== ADP,ATP carrier protein 2, mitochondrial (ANT2) in Zea mays [P12857] ==

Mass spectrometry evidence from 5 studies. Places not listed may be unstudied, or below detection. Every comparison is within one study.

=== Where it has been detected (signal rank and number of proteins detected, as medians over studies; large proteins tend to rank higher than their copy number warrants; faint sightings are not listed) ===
• root (Zea mays with Herbaspirillum seropedicae)	no. 47 of 1000 (1 study)
• leaf	no. 160 of 1400 (2 studies, 68 to 250)
• embryo	no. 710 of 1700 (1 study)

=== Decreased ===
• mature zygotic embryos of maize Tuxpeño VS-535 vs immature zygotic embryos of maize Tuxpeño VS-535 | mature embryo vs immature embryo | quantified only in Immature embryo (n=3)

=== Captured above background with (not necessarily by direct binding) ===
• anti-GFP pull-downs from chloroplasts isolated from maize anthers | GFP-ZmENR1 pull-down vs wild-type control pull-down | quantified only in GFP-ZmENR1 (n=3)